**Danio rerio tkfc Triokinase/FMN cyclase [Q08CB4]**

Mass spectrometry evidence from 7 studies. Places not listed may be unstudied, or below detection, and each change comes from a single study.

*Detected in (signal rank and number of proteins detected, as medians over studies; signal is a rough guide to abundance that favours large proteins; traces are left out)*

• gastrointestinal tract: no. 650 of 1700 (1 study)
• ventricle: no. 1200 of 5000 (1 study)
• liver: no. 1300 of 5200 (1 study)
• atrium: no. 1400 of 5300 (1 study)
• sperm: no. 1900 of 4700 (1 study)
• larval trunk: no. 3400 of 6800 (1 study)

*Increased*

• whole eyes of adult zebrafish | bbs1 knockout vs wild type | 2.7x (n=4)
• zebrafish PAC2 embryonic cell line cultured cells | day 28 (late stationary phase) vs day 4 (early exponential phase) | 3.7x (n=3)
• zebrafish PAC2 embryonic cell line cultured cells | day 18 (early stationary phase) vs day 7 (mid-exponential phase) | 2.7x (n=3)